**Mus musculus Rho GTPase-activating protein 39 (Arhgap39)**

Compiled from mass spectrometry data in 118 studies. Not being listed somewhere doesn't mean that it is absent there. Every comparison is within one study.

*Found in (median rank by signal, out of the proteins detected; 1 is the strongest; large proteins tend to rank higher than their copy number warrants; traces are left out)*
  cerebral cortex; #1600 of 6300 (9 studies, middle half 1600 to 2900)
  prefrontal cortex; #1700 of 5600 (4 studies, 1400 to 2300)
  hippocampus; #1500 of 4500 (33 studies, middle half 1300 to 1800)
  dentate gyrus; #1400 of 3800 (2 studies, 980 to 1800)
  sciatic nerve; #2000 of 7000 (3 studies, 860 to 4600)
  hippocampal CA pyramidal cell layer; #1500 of 3800 (1 study)
  thalamus; #2400 of 8800 (1 study)
  dorsal root ganglion; #2400 of 8800 (2 studies, 2100 to 2700)
  brain; #2200 of 6000 (25 studies, middle half 1600 to 2700)
  cultured hippocampal neurons; #1900 of 4400 (1 study)
  hippocampal neurons; #2600 of 7300 (2 studies, 1800 to 3500)
  dentate gyrus granule cell layer; #2100 of 3700 (1 study)
  primary neurons; #3400 of 9200 (1 study)
  striatum; #2900 of 6500 (5 studies, 1500 to 3700)
  frontal cortex; #2700 of 5400 (2 studies, 2500 to 2900)
  hippocampal graft (Homo sapiens with Mus musculus); #3200 of 7600 (1 study)
  mini-oocytes; #2900 of 6000 (1 study)
  cortical neurons (Mus musculus with West Nile virus); #2800 of 4800 (1 study)
  kidney; #4100 of 9400 (2 studies, 2900 to 5400)
  hypothalamus; #3900 of 7100 (3 studies, 3800 to 4500)
  cortical neurons; #3700 of 6000 (5 studies, 2600 to 4000)
  cerebellum; #4100 of 6700 (4 studies, 2000 to 4400)
  retina; #4700 of 7300 (1 study)
  glomeruli; #6000 of 9700 (1 study)

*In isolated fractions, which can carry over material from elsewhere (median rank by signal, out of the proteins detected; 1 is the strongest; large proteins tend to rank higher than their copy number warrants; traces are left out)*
  cerebral cortex, synaptoneurosomes; #890 of 8600 (1 study)
  cerebral cortex, synaptosomes; #740 of 4800 (1 study)
  hippocampus, synaptosomes; #990 of 6400 (2 studies, 530 to 1500)
  brain, membranes; #870 of 4300 (2 studies, 740 to 990)
  hippocampus, FACS-sorted mossy fiber synaptosomes; #660 of 2400 (1 study)
  hippocampus, cytosol; #2000 of 7800 (1 study)
  striatum, synaptosomes; #2300 of 7800 (1 study)

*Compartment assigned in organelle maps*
  plasma membrane (UniProt gives nucleus); cortical neurons, E14TG2a cells

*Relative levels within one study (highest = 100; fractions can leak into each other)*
  hippocampus 100, cerebral cortex 62, cerebellum 26
  brain 100, liver 30, kidney 22
  brain 100, large intestine 36, spleen 25
  sciatic nerve 100, dorsal root ganglion 28, dorsal spinal cord 21
  hippocampus 100, septum 82, frontal cortex 63, striatum 45, down to cerebellum 31

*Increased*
  GATA-2 -77 enhancer mutant vs wild type [FACS-sorted blood progenitor cells from mice]: 2.1x (n=3)
  4 weeks vs 1 week of age [kidney of C57BL/6J mice]: 1.8x (n=10)

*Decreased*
  Myc knockout vs control [splenic follicular B cells from mice, sorted and activated in culture with anti-IgM and IL-4 for 24 h]: quantified only in Control (n=3)
  6-AN/Cys@ZIF-8 (24 h) vs untreated [mouse Hepa1-6 hepatoma cells]: quantified only in control (n=4)
  Ndufs4 knockout vs non-targeting control [allograft tumors of mouse melanoma cells grown in C57BL/6 mice]: 1.4x (n=4)

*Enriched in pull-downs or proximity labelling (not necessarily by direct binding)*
  PSD95 turboID vs cytosolic turboID [streptavidin pull-downs of biotinylated proteins from mouse cortical neurons]: 3.4x (n=2)
  PSD95 turboID vs no turboID [streptavidin pull-downs of biotinylated proteins from mouse cortical neurons]: 5.3x (n=2)
  Myc-BirA*-TRIM9 deltaRING pull-down vs Myc-BirA* alone [streptavidin pull-downs of biotinylated proteins from cultured mouse embryonic cortical neurons]: 3.9x (n=2)
  Myc-BirA*-TRIM67 deltaRING pull-down vs Myc-BirA* alone [streptavidin pull-downs of biotinylated proteins from cultured mouse embryonic cortical neurons]: 5.9x (n=2)
  PSD95 intrabody-TurboID vs control TurboID, wild-type mice, 1 month [biotinylated proteins captured from hippocampal CA1 pyramidal neurons of mice]: 3.7x (n=4)
  PSD95 intrabody-TurboID vs control TurboID, AppNL-G-F mice, 1 month [biotinylated proteins captured from hippocampal CA1 pyramidal neurons of mice]: 3x (n=4)
  PSD95 intrabody-TurboID vs control TurboID, wild-type mice, 6 months [biotinylated proteins captured from hippocampal CA1 pyramidal neurons of mice]: 3.3x (n=4)
  PSD95 intrabody-TurboID vs control TurboID, AppNL-G-F mice, 6 months [biotinylated proteins captured from hippocampal CA1 pyramidal neurons of mice]: 3.6x (n=4); this study has 3 more such comparisons
  PSD-targeted TurboID vs no TurboID [streptavidin pull-downs from somatosensory cortex of Tlx3-Cre mice (layer 5 IT neurons)]: 19x (n=2)
  PSD-targeted TurboID vs cytoplasmic TurboID [streptavidin pull-downs from somatosensory cortex of Tlx3-Cre mice (layer 5 IT neurons)]: 4.7x (n=3)
  PSD-targeted TurboID vs no TurboID [streptavidin pull-downs from somatosensory cortex of Sim1-Cre mice (layer 5 PT neurons)]: quantified only in Sim1 PSD (n=2)
  PSD-targeted TurboID vs cytoplasmic TurboID [streptavidin pull-downs from somatosensory cortex of Sim1-Cre mice (layer 5 PT neurons)]: 3.6x (n=3)

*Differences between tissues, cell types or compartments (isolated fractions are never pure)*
  cerebellum vs hippocampus, males [Mus musculus synaptic membranes]: 6.2x lower (n=4)
  cerebellum vs frontal cortex [Mus musculus]: 2x lower (n=8)
  hippocampus vs cerebral cortex [Mus musculus]: 2x higher (n=16)
  kidney vs brain [Mus musculus]: 4.5x lower (n=2)
  liver vs brain [Mus musculus]: 3.3x lower (n=2)

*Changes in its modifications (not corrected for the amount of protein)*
  S123 phosphorylation (P59281): 4OHT induction of cRAF-ErT2 (2 h) vs non-induced, both with DMSO [Erk1-knockout, Erk2-null mouse embryonic stem cells expressing analogue-sensitive Erk2 Q103A and inducible cRAF-ErT2]: 2.2x lower (n=3)
  S128 phosphorylation (P59281): high KCl (56 mM, 5 min) vs low KCl (5.6 mM, 5 min) [cultured hippocampal neurons from mouse embryos (DIV21)]: 1.6x higher (n=4)
  S161 phosphorylation (P59281): pilocarpine-induced status epilepticus vs mock treatment, both 24 h after, diazepam given to both [hippocampus of adult male C57BL/6N mice]: 1.5x higher (n=4)
  S247 phosphorylation (P59281): pilocarpine-induced status epilepticus vs mock treatment, both 4 h after, diazepam given to both [hippocampus of adult male C57BL/6N mice]: 1.5x higher (n=4)
  S247 phosphorylation (P59281): pilocarpine-induced status epilepticus vs mock treatment, both 24 h after, diazepam given to both [hippocampus of adult male C57BL/6N mice]: 1.5x higher (n=4)
  S295+S299 phosphorylation (P59281): TrkC D240A;D242A knock-in vs wild type [hippocampus of 4-week-old mice]: 1.4x higher (n=4)
  S298 phosphorylation (P59281): 4OHT induction of cRAF-ErT2 (2 h) vs non-induced, both with DMSO [Erk1-knockout, Erk2-null mouse embryonic stem cells expressing analogue-sensitive Erk2 Q103A and inducible cRAF-ErT2]: 2.2x higher (n=3)
  S299 phosphorylation (P59281): pilocarpine-induced status epilepticus vs mock treatment, both 4 h after, diazepam given to both [hippocampus of adult male C57BL/6N mice]: 1.7x higher (n=4)
  S362 phosphorylation (P59281): etoposide (0.5 µM, 4 h) vs untreated [mouse embryonic stem cells grown in SILAC medium]: 2.9x lower (n=2)
  S362 phosphorylation (P59281): high KCl (56 mM, 5 min) vs low KCl (5.6 mM, 5 min) [cultured hippocampal neurons from mouse embryos (DIV21)]: 2x lower (n=4)
  S362 phosphorylation (P59281): pilocarpine-induced status epilepticus vs mock treatment, both 4 h after, diazepam given to both [hippocampus of adult male C57BL/6N mice]: 1.3x higher (n=4)
  S362 phosphorylation (P59281): pilocarpine-induced status epilepticus vs mock treatment, both 24 h after, diazepam given to both [hippocampus of adult male C57BL/6N mice]: 1.4x higher (n=4)
  S380+S384 phosphorylation (P59281): TrkC D240A;D242A knock-in vs wild type [cortex of 4-6 week-old mice]: 1.4x higher (n=4)
  S402 phosphorylation (P59281): high KCl (56 mM, 5 min) vs low KCl (5.6 mM, 5 min) [cultured hippocampal neurons from mouse embryos (DIV21)]: 1.7x lower (n=4)
  S403 phosphorylation (P59281): high KCl (56 mM, 5 min) vs low KCl (5.6 mM, 5 min) [cultured hippocampal neurons from mouse embryos (DIV21)]: 2.1x lower (n=4)
  S403 phosphorylation (P59281): TrkC D240A;D242A knock-in vs wild type [hippocampus of 4-week-old mice]: 1.5x higher (n=4)
  S597+S607 phosphorylation (P59281): TrkC D240A;D242A knock-in vs wild type [cortex of 4-6 week-old mice]: 1.6x higher (n=4)
  T252 phosphorylation (P59281): insulin (100 nM, 10 min) vs no insulin, in control cells [mouse 3T3-L1 adipocytes differentiated in culture]: 1.8x higher (n=6)
  T252 phosphorylation (P59281): insulin (100 nM, 10 min) vs no insulin, in MPQ-treated cells [mouse 3T3-L1 adipocytes differentiated in culture]: 2.3x higher (n=4)
  T252 phosphorylation (P59281): dexamethasone vs untreated, both insulin-stimulated [mouse 3T3-L1 adipocytes differentiated in culture]: 2.6x lower (n=4)
  T359 phosphorylation (P59281): TrkC D240A;D242A knock-in vs wild type [hippocampus of 4-week-old mice]: 1.4x higher (n=4)
  T614 phosphorylation (P59281): TrkC D240A;D242A knock-in vs wild type [cortex of 4-6 week-old mice]: 1.4x higher (n=4)
  T685 phosphorylation (P59281): high KCl (56 mM, 5 min) vs low KCl (5.6 mM, 5 min) [cultured hippocampal neurons from mouse embryos (DIV21)]: 1.5x lower (n=4)
  Y182 phosphotyrosine (P59281): Fgfr2 lacking exon 18 vs full-length Fgfr2 [mouse NMuMG mammary epithelial cells stably expressing the indicated construct]: 3.1x higher (n=3)
  Y185 phosphotyrosine (P59281): Fgfr2 lacking exon 18 vs full-length Fgfr2 [mouse NMuMG mammary epithelial cells stably expressing the indicated construct]: quantified only in Fgfr2-dE18 (n=3)
  Y390 phosphotyrosine (P59281): Fgfr2 lacking exon 18 vs full-length Fgfr2 [mouse NMuMG mammary epithelial cells stably expressing the indicated construct]: quantified only in Fgfr2-dE18 (n=3)